Title: A0A0R0K2F0, Ubiquitin carboxyl-terminal hydrolase in Glycine max

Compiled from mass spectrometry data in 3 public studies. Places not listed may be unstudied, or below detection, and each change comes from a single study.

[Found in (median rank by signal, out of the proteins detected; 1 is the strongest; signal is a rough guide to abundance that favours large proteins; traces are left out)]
• seed — no. 600 of 3500 (1 study)
• alternative protein food — no. 740 of 4300 (1 study)
• leaf — no. 3600 of 7200 (1 study)